Ddx5 – Probable ATP-dependent RNA helicase DDX5, Cricetulus griseus

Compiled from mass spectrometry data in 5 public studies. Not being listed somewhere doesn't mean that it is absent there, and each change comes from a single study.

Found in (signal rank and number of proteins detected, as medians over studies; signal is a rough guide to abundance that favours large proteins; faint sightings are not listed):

- CHO-K1GS cells: rank 22 of 4700 (1 study)
- CHO-K1 cells: rank 98 of 3700 (4 studies, 82 to 140)
- CHO cells: rank 190 of 1100 (1 study)

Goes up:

- monoclonal antibody-producing CHO-K1 cells grown in serum-free suspension culture; temperature shift to 31 °C (24 h after shift) vs 37 °C control: 1.5× (n=3)